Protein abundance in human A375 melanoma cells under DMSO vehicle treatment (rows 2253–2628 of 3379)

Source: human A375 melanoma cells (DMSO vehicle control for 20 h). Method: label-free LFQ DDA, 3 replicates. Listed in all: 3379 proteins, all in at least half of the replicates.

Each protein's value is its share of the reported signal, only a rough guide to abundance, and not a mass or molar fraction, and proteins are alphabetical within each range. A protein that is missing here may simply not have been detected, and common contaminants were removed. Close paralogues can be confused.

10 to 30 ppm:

| gene | description |
| --- | --- |
| AASS | Alpha-aminoadipic semialdehyde synthase, mitochondrial |
| ABCB10 | ATP-binding cassette sub-family B member 10, mitochondrial |
| ABR | Active breakpoint cluster region-related protein |
| ABRACL | Costars family protein ABRACL |
| ACAA1 | 3-ketoacyl-CoA thiolase, peroxisomal |
| ACBD5 | Acyl-CoA-binding domain-containing protein 5 |
| ACP2 | Lysosomal acid phosphatase |
| ADI1 | Acireductone dioxygenase |
| ADISSP | Adipose-secreted signaling protein |
| ADPRS | ADP-ribosylhydrolase ARH3 |
| AK3 | GTP:AMP phosphotransferase AK3, mitochondrial |
| ALDH1L2 | Mitochondrial 10-formyltetrahydrofolate dehydrogenase |
| ANK3 | Ankyrin-3 |
| ANKFY1 | Rabankyrin-5 |
| AP2A2 | AP-2 complex subunit alpha-2 |
| AP3D1 | AP-3 complex subunit delta-1 |
| APOBEC3B | DNA dC->dU-editing enzyme APOBEC-3B |
| ARFGAP2 | ADP-ribosylation factor GTPase-activating protein 2 |
| ARFIP1 | Arfaptin-1 |
| ARL2 | ADP-ribosylation factor-like protein 2 |
| ARL3 | ADP-ribosylation factor-like protein 3 |
| ARMC1 | Armadillo repeat-containing protein 1 |
| ARPC5L | Actin-related protein 2/3 complex subunit 5-like protein |
| ASF1B | Histone chaperone ASF1B |
| ATP6V0D1 | V-type proton ATPase subunit d 1 |
| ATRIP | ATR-interacting protein |
| ATRX | Transcriptional regulator ATRX |
| AUP1 | Lipid droplet-regulating VLDL assembly factor AUP1 |
| BABAM2 | BRISC and BRCA1-A complex member 2 |
| BAIAP2 | BAR/IMD domain-containing adapter protein 2 |
| BCAT1 | Branched-chain-amino-acid aminotransferase, cytosolic |
| BCL2L1 | Bcl-2-like protein 1 |
| BCL2L13 | Bcl-2-like protein 13 |
| BCL7C | B-cell CLL/lymphoma 7 protein family member C |
| BRD2 | Bromodomain-containing protein 2 |
| C11orf68 | UPF0696 protein C11orf68 |
| C8orf33 | UPF0488 protein C8orf33 |
| CARHSP1 | Calcium-regulated heat-stable protein 1 |
| CAV2 | Caveolin-2 |
| CBR3 | Carbonyl reductase [NADPH] 3 |
| CCDC137 | Coiled-coil domain-containing protein 137 |
| CCDC51 | Mitochondrial potassium channel |
| CCDC6 | Coiled-coil domain-containing protein 6 |
| CCNT1 | Cyclin-T1 |
| CD276 | CD276 antigen |
| CDK2AP1/CDK2AP2 | Cyclin-dependent kinase 2-associated protein 1 |
| CDK5 | Cyclin-dependent kinase 5 |
| CDK5RAP3 | CDK5 regulatory subunit-associated protein 3 |
| CEP192 | Centrosomal protein of 192 kDa |
| CHCHD2/CHCHD2P9 | Coiled-coil-helix-coiled-coil-helix domain-containing protein 2 |
| CHD2 | Chromodomain-helicase-DNA-binding protein 2 |
| CHLSN | Protein cholesin |
| CHMP6 | Charged multivesicular body protein 6 |
| CIAO2B | Cytosolic iron-sulfur assembly component 2B |
| CLPTM1L | Lipid scramblase CLPTM1L |
| COPS7A | COP9 signalosome complex subunit 7a |
| COX7A2L | Cytochrome c oxidase subunit 7A2-like, mitochondrial |
| CREB1/ATF1 | Cyclic AMP-responsive element-binding protein 1 |
| CRK | Adapter molecule crk |
| CTR9 | RNA polymerase-associated protein CTR9 homolog |
| CTSA | Lysosomal protective protein |
| CTSZ | Cathepsin Z |
| CWC22 | Pre-mRNA-splicing factor CWC22 homolog |
| CYB5A | Cytochrome b5 |
| CYB5R1 | NADH-cytochrome b5 reductase 1 |
| CYP51A1 | Lanosterol 14-alpha demethylase |
| DAG1 | Dystroglycan 1 |
| DCBLD2 | Discoidin, CUB and LCCL domain-containing protein 2 |
| DCP1A | mRNA-decapping enzyme 1A |
| DDB2 | DNA damage-binding protein 2 |
| DDRGK1 | DDRGK domain-containing protein 1 |
| DDX10 | Probable ATP-dependent RNA helicase DDX10 |
| DDX24 | ATP-dependent RNA helicase DDX24 |
| DDX41 | Probable ATP-dependent RNA helicase DDX41 |
| DDX49 | Probable ATP-dependent RNA helicase DDX49 |
| DERA | Deoxyribose-phosphate aldolase |
| DERL2 | Derlin-2 |
| DHFR | Dihydrofolate reductase |
| DHTKD1 | 2-oxoadipate dehydrogenase complex component E1 |
| DHX29 | ATP-dependent RNA helicase DHX29 |
| DHX37 | Probable ATP-dependent RNA helicase DHX37 |
| DHX8 | ATP-dependent RNA helicase DHX8 |
| DNAJC10 | DnaJ homolog subfamily C member 10 |
| DNAJC5 | DnaJ homolog subfamily C member 5 |
| DNPEP | Aspartyl aminopeptidase |
| DPP9 | Dipeptidyl peptidase 9 |
| DYNLL2 | Dynein light chain 2, cytoplasmic |
| EDC3 | Enhancer of mRNA-decapping protein 3 |
| EDF1 | Endothelial differentiation-related factor 1 |
| EED | Polycomb protein EED |
| EGFR | Epidermal growth factor receptor |
| EIF2B3 | Translation initiation factor eIF2B subunit gamma |
| EIF2B4 | Translation initiation factor eIF2B subunit delta |
| EIF2B5 | Translation initiation factor eIF2B subunit epsilon |
| EIF4E2 | Eukaryotic translation initiation factor 4E type 2 |
| ELOA | Elongin-A |
| ELP1 | Elongator complex protein 1 |
| ELP3 | Elongator complex protein 3 |
| EML2 | Echinoderm microtubule-associated protein-like 2 |
| EML3 | Echinoderm microtubule-associated protein-like 3 |
| EPB41L1 | Band 4.1-like protein 1 |
| EPHB2 | Ephrin type-B receptor 2 |
| EPS15L1 | Epidermal growth factor receptor substrate 15-like 1 |
| ERBIN | Erbin |
| ESF1 | ESF1 homolog |
| EXOSC1 | Exosome complex component CSL4 |
| EXOSC4 | Exosome complex component RRP41 |
| FAHD1 | Oxaloacetate tautomerase FAHD1, mitochondrial |
| FAM136A | Protein FAM136A |
| FAM91A1 | Protein FAM91A1 |
| FAM98A | Protein FAM98A |
| FASTKD2 | FAST kinase domain-containing protein 2, mitochondrial |
| FCF1 | rRNA-processing protein FCF1 homolog |
| FERMT1 | Fermitin family homolog 1 |
| FHOD1 | FH1/FH2 domain-containing protein 1 |
| FMR1 | Fragile X messenger ribonucleoprotein 1 |
| GABPA | GA-binding protein alpha chain |
| GATAD2A | Transcriptional repressor p66-alpha |
| GCDH | Glutaryl-CoA dehydrogenase, mitochondrial |
| GCFC2 | Intron Large complex component GCFC2 |
| GID8 | Glucose-induced degradation protein 8 homolog |
| GIGYF2 | GRB10-interacting GYF protein 2 |
| GLTP | Glycolipid transfer protein |
| GNA13 | Guanine nucleotide-binding protein subunit alpha-13 |
| GNE | Bifunctional UDP-N-acetylglucosamine 2-epimerase/N-acetylmannosamine kinase |
| GNL3L | Guanine nucleotide-binding protein-like 3-like protein |
| GNS | N-acetylglucosamine-6-sulfatase |
| GOLGA2 | Golgin subfamily A member 2 |
| GOLGA3 | Golgin subfamily A member 3 |
| GOLGA4 | Golgin subfamily A member 4 |
| GOLIM4 | Golgi integral membrane protein 4 |
| GOLPH3 | Golgi phosphoprotein 3 |
| GOLT1B | Vesicle transport protein GOT1B |
| GPX8 | Probable glutathione peroxidase 8 |
| GRB2 | Growth factor receptor-bound protein 2 |
| GRIPAP1 | GRIP1-associated protein 1 |
| GTF2F2 | General transcription factor IIF subunit 2 |
| GTF3C2 | General transcription factor 3C polypeptide 2 |
| GTF3C4 | General transcription factor 3C polypeptide 4 |
| HAX1 | HCLS1-associated protein X-1 |
| HMBS | Porphobilinogen deaminase |
| HSDL1 | Inactive hydroxysteroid dehydrogenase-like protein 1 |
| HTT | Huntingtin |
| IBA57 | Iron-sulfur cluster assembly factor IBA57, mitochondrial |
| IER3IP1 | Immediate early response 3-interacting protein 1 |
| IFITM3/IFITM1/IFITM2 | Interferon-induced transmembrane protein 3 |
| IGBP1 | Immunoglobulin-binding protein 1 |
| IL13RA2 | Interleukin-13 receptor subunit alpha-2 |
| ILKAP | Integrin-linked kinase-associated serine/threonine phosphatase 2C |
| INTS9 | Integrator complex subunit 9 |
| ISY1 | Pre-mRNA-splicing factor ISY1 homolog |
| ISYNA1 | Inositol-3-phosphate synthase 1 |
| ITCH | E3 ubiquitin-protein ligase Itchy homolog |
| IWS1 | Protein IWS1 homolog |
| JAGN1 | Protein jagunal homolog 1 |
| JUND | Transcription factor JunD |
| LACTB2 | Endoribonuclease LACTB2 |
| LANCL2 | LanC-like protein 2 |
| LARP7 | La-related protein 7 |
| LARS2 | Leucine--tRNA ligase, mitochondrial |
| LEMD2 | LEM domain-containing protein 2 |
| LEMD3 | Inner nuclear membrane protein Man1 |
| LEO1 | RNA polymerase-associated protein LEO1 |
| LGALS3 | Galectin-3 |
| LIG1 | DNA ligase 1 |
| LIMS1 | LIM and senescent cell antigen-like-containing domain protein 1 |
| LMO7 | LIM domain only protein 7 |
| LPXN | Leupaxin |
| LTV1 | Protein LTV1 homolog |
| LUZP1 | Leucine zipper protein 1 |
| LYPLAL1 | Lysophospholipase-like protein 1 |
| MAGED2 | Melanoma-associated antigen D2 |
| MAIP1 | m-AAA protease-interacting protein 1, mitochondrial |
| MAP2K4 | Dual specificity mitogen-activated protein kinase kinase 4 |
| MAPK3 | Mitogen-activated protein kinase 3 |
| MARCKS | Myristoylated alanine-rich C-kinase substrate |
| MAZ | Myc-associated zinc finger protein |
| MBD2 | Methyl-CpG-binding domain protein 2 |
| MBNL1 | Muscleblind-like protein 1 |
| MIA3 | Transport and Golgi organization protein 1 homolog |
| MICALL1 | MICAL-like protein 1 |
| MIX23 | Protein MIX23 |
| MPI | Mannose-6-phosphate isomerase |
| MRPL10 | Large ribosomal subunit protein uL10m |
| MRPL24 | Large ribosomal subunit protein uL24m |
| MRPL30 | Large ribosomal subunit protein uL30m |
| MRPL32 | Large ribosomal subunit protein bL32m |
| MRPL33 | Large ribosomal subunit protein bL33m |
| MRPL34 | Large ribosomal subunit protein bL34m |
| MRPL40 | Large ribosomal subunit protein mL40 |
| MRPL48 | Large ribosomal subunit protein mL48 |
| MRPL57 | Large ribosomal subunit protein mL63 |
| MRPL58 | Large ribosomal subunit protein mL62 |
| MRPS14 | Small ribosomal subunit protein uS14m |
| MRPS6 | Small ribosomal subunit protein bS6m |
| MSH3 | DNA mismatch repair protein Msh3 |
| MT-ND5 | NADH-ubiquinone oxidoreductase chain 5 |
| MTCL1 | Microtubule cross-linking factor 1 |
| NACC1 | Nucleus accumbens-associated protein 1 |
| NADK2 | NAD kinase 2, mitochondrial |
| NCDN | Neurochondrin |
| NDC1 | Nucleoporin NDC1 |
| NDUFA12 | NADH dehydrogenase [ubiquinone] 1 alpha subcomplex subunit 12 |
| NDUFA3 | NADH dehydrogenase [ubiquinone] 1 alpha subcomplex subunit 3 |
| NDUFA5 | NADH dehydrogenase [ubiquinone] 1 alpha subcomplex subunit 5 |
| NDUFAF4 | NADH dehydrogenase [ubiquinone] 1 alpha subcomplex assembly factor 4 |
| NDUFB1 | NADH dehydrogenase [ubiquinone] 1 beta subcomplex subunit 1 |
| NDUFB6 | NADH dehydrogenase [ubiquinone] 1 beta subcomplex subunit 6 |
| NENF | Neudesin |
| NHERF1 | Na(+)/H(+) exchange regulatory cofactor NHE-RF1 |
| NHLRC2 | NHL repeat-containing protein 2 |
| NIF3L1 | NIF3-like protein 1 |
| NIPSNAP3A | Protein NipSnap homolog 3A |
| NPM3 | Nucleoplasmin-3 |
| NT5C | 5'(3')-deoxyribonucleotidase, cytosolic type |
| NUB1 | NEDD8 ultimate buster 1 |
| NUBP2 | Cytosolic Fe-S cluster assembly factor NUBP2 |
| NUDT2 | Bis(5'-nucleosyl)-tetraphosphatase [asymmetrical] |
| NUP188 | Nucleoporin NUP188 |
| NUP43 | Nucleoporin Nup43 |
| NUP54 | Nucleoporin p54 |
| OAS3 | 2'-5'-oligoadenylate synthase 3 |
| ODR4 | Protein odr-4 homolog |
| OGFOD1 | Prolyl 3-hydroxylase OGFOD1 |
| OSBPL10 | Oxysterol-binding protein-related protein 10 |
| OTUD6B | Deubiquitinase OTUD6B |
| PACSIN2 | Protein kinase C and casein kinase substrate in neurons protein 2 |
| PARD6G | Partitioning defective 6 homolog gamma |
| PARVA | Alpha-parvin |
| PAWR | PRKC apoptosis WT1 regulator protein |
| PCID2 | PCI domain-containing protein 2 |
| PCM1 | Pericentriolar material 1 protein |
| PDCD5 | Programmed cell death protein 5 |
| PEF1 | Peflin |
| PHAX | Phosphorylated adapter RNA export protein |
| PIGK | GPI-anchor transamidase |
| PIH1D1 | PIH1 domain-containing protein 1 |
| PIN1 | Peptidyl-prolyl cis-trans isomerase NIMA-interacting 1 |
| PLCB3 | 1-phosphatidylinositol 4,5-bisphosphate phosphodiesterase beta-3 |
| PLCG1 | 1-phosphatidylinositol 4,5-bisphosphate phosphodiesterase gamma-1 |
| POLD2 | DNA polymerase delta subunit 2 |
| POLE3 | DNA polymerase epsilon subunit 3 |
| POLR1A | DNA-directed RNA polymerase I subunit RPA1 |
| POLR1B | DNA-directed RNA polymerase I subunit RPA2 |
| POLR1E | DNA-directed RNA polymerase I subunit RPA49 |
| POLR2C | DNA-directed RNA polymerase II subunit RPB3 |
| POLR2L | DNA-directed RNA polymerases I, II, and III subunit RPABC5 |
| POLR3C | DNA-directed RNA polymerase III subunit RPC3 |
| PPAT | Amidophosphoribosyltransferase |
| PPIL4 | Peptidyl-prolyl cis-trans isomerase-like 4 |
| PPM1F | Protein phosphatase 1F |
| PPOX | Protoporphyrinogen oxidase |
| PPP1R18 | Phostensin |
| PPP4C | Serine/threonine-protein phosphatase 4 catalytic subunit |
| PPP4R3A | Serine/threonine-protein phosphatase 4 regulatory subunit 3A |
| PPP6R3 | Serine/threonine-protein phosphatase 6 regulatory subunit 3 |
| PREB | Guanine nucleotide-exchange factor SEC12 |
| PRIM1 | DNA primase small subunit |
| PRKCI | Protein kinase C iota type |
| PRMT3 | Protein arginine N-methyltransferase 3 |
| PRPSAP1 | Phosphoribosyl pyrophosphate synthase-associated protein 1 |
| PRRC1 | Protein PRRC1 |
| PSMF1 | Proteasome inhibitor PI31 subunit |
| PSMG2 | Proteasome assembly chaperone 2 |
| PTDSS1 | Phosphatidylserine synthase 1 |
| PTP4A1/PTP4A2 | Protein tyrosine phosphatase type IVA 1 |
| PTPN23 | Tyrosine-protein phosphatase non-receptor type 23 |
| PYCR3 | Pyrroline-5-carboxylate reductase 3 |
| QKI | KH domain-containing RNA-binding protein QKI |
| QRICH1 | Transcriptional regulator QRICH1 |
| QTRT2 | Queuine tRNA-ribosyltransferase accessory subunit 2 |
| RAB12 | Ras-related protein Rab-12 |
| RAB5A | Ras-related protein Rab-5A |
| RAB5B | Ras-related protein Rab-5B |
| RABGAP1 | Rab GTPase-activating protein 1 |
| RACGAP1 | Rac GTPase-activating protein 1 |
| RAP1A | Ras-related protein Rap-1A |
| RASA1 | Ras GTPase-activating protein 1 |
| RBBP5 | Retinoblastoma-binding protein 5 |
| RBM15 | RNA-binding protein 15 |
| RBM17 | Splicing factor 45 |
| RBM26 | RNA-binding protein 26 |
| RCC1L | RCC1-like G exchanging factor-like protein |
| RCN3 | Reticulocalbin-3 |
| REXO4 | RNA exonuclease 4 |
| RFC1 | Replication factor C subunit 1 |
| RFT1 | Man(5)GlcNAc(2)-PP-dolichol translocation protein RFT1 |
| RIF1 | Telomere-associated protein RIF1 |
| RP1 | Oxygen-regulated protein 1 |
| RPL22L1 | Ribosomal protein eL22-like |
| RPL26L1 | Ribosomal protein uL24-like |
| RPRD1A | Regulation of nuclear pre-mRNA domain-containing protein 1A |
| RPS6KA1 | Ribosomal protein S6 kinase alpha-1 |
| RRAS2 | Ras-related protein R-Ras2 |
| RRP8 | Ribosomal RNA-processing protein 8 |
| SAP30BP | SAP30-binding protein |
| SCAF4 | SR-related and CTD-associated factor 4 |
| SCAMP4 | Secretory carrier-associated membrane protein 4 |
| SDCBP | Syntenin-1 |
| SDF4 | 45 kDa calcium-binding protein |
| SEC16A | Protein transport protein Sec16A |
| SEC24A | Protein transport protein Sec24A |
| SEL1L | Protein sel-1 homolog 1 |
| SEPHS1 | Selenide, water dikinase 1 |
| SEPTIN8 | Septin-8 |
| SERPINB1 | Leukocyte elastase inhibitor |
| SERPINE2 | Glia-derived nexin |
| SHC1 | SHC-transforming protein 1 |
| SHROOM3 | Protein Shroom3 |
| SIPA1 | Signal-induced proliferation-associated protein 1 |
| SKIC2 | Superkiller complex protein 2 |
| SKIC3 | Superkiller complex protein 3 |
| SKIC8 | Superkiller complex protein 8 |
| SLC12A2 | Solute carrier family 12 member 2 |
| SLC35B2 | Adenosine 3'-phospho 5'-phosphosulfate transporter 1 |
| SLC38A2 | Sodium-coupled neutral amino acid symporter 2 |
| SLFN5 | Schlafen family member 5 |
| SMARCD2 | SWI/SNF-related matrix-associated actin-dependent regulator of chromatin subfamily D member 2 |
| SNRPC | U1 small nuclear ribonucleoprotein C |
| SNTB1 | Beta-1-syntrophin |
| SNX3 | Sorting nexin-3 |
| SOD2 | Superoxide dismutase [Mn], mitochondrial |
| SP4 | Transcription factor Sp4 |
| SPATS2L | SPATS2-like protein |
| SPOUT1 | 28S rRNA (uridine-N(3))-methyltransferase |
| SPR | Sepiapterin reductase |
| SPTBN2 | Spectrin beta chain, non-erythrocytic 2 |
| SRC | Proto-oncogene tyrosine-protein kinase Src |
| SREK1 | Splicing regulatory glutamine/lysine-rich protein 1 |
| SSU72 | RNA polymerase II subunit A C-terminal domain phosphatase SSU72 |
| STAG1 | Cohesin subunit SA-1 |
| STAM | Signal transducing adapter molecule 1 |
| STK3 | Serine/threonine-protein kinase 3 |
| STRN | Striatin |
| TATDN1 | Deoxyribonuclease TATDN1 |
| TBC1D13 | TBC1 domain family member 13 |
| TBCD | Tubulin-specific chaperone D |
| TELO2 | Telomere length regulation protein TEL2 homolog |
| TET1 | Methylcytosine dioxygenase TET1 |
| TEX264 | Testis-expressed protein 264 |
| THEM4 | Acyl-coenzyme A thioesterase THEM4 |
| THEM6 | Protein THEM6 |
| THUMPD3 | tRNA (guanine(6)-N(2))-methyltransferase THUMP3 |
| TIMM13 | Mitochondrial import inner membrane translocase subunit Tim13 |
| TIMM23/TIMM23B | Mitochondrial import inner membrane translocase subunit Tim23 |
| TLK2 | Serine/threonine-protein kinase tousled-like 2 |
| TMEM11 | Transmembrane protein 11, mitochondrial |
| TMEM167A | Protein kish-A |
| TMEM70 | Transmembrane protein 70, mitochondrial |
| TOR1A | Torsin-1A |
| TOR1B | Torsin-1B |
| TPP1 | Tripeptidyl-peptidase 1 |
| TRIP12 | E3 ubiquitin-protein ligase TRIP12 |
| TRIP6 | Thyroid receptor-interacting protein 6 |
| TRIR | Telomerase RNA component interacting RNase |
| TSPO | Translocator protein |
| TTC27 | Tetratricopeptide repeat protein 27 |
| TTI1 | TELO2-interacting protein 1 homolog |
| TUBGCP3 | Gamma-tubulin complex component 3 |
| TXNIP | Thioredoxin-interacting protein |
| UACA | Uveal autoantigen with coiled-coil domains and ankyrin repeats |
| UBA5 | Ubiquitin-like modifier-activating enzyme 5 |
| UBAP2 | Ubiquitin-associated protein 2 |
| UBR5 | E3 ubiquitin-protein ligase UBR5 |
| UQCC1 | Ubiquinol-cytochrome c reductase complex assembly factor 1 |
| USP34 | Ubiquitin carboxyl-terminal hydrolase 34 |
| UTP25 | U3 small nucleolar RNA-associated protein 25 homolog |
| VPS45 | Vacuolar protein sorting-associated protein 45 |
| WNK1 | Serine/threonine-protein kinase WNK1 |
| WTAP | Pre-mRNA-splicing regulator WTAP |
| XRCC1 | DNA repair protein XRCC1 |
| ZC3H11A | Zinc finger CCCH domain-containing protein 11A |
| ZCCHC8 | Zinc finger CCHC domain-containing protein 8 |
| ZNF384 | Zinc finger protein 384 |
| ZNF598 | E3 ubiquitin-protein ligase ZNF598 |
| ZNF638 | Zinc finger protein 638 |